Title: CAR DC4:0

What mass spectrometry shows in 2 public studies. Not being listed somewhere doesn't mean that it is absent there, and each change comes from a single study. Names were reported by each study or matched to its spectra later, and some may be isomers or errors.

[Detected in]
- blood serum (Mus musculus)  1 study
- feces (Mus musculus)  1 study
- CD8+ T cells (Mus musculus)  1 study

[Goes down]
- feces of female C57BL/6J mice bearing subcutaneous tumors; high-cellulose purified diet with 8% inulin vs low-fiber purified diet, both with anti-PD-1: 3.2-fold (n=6)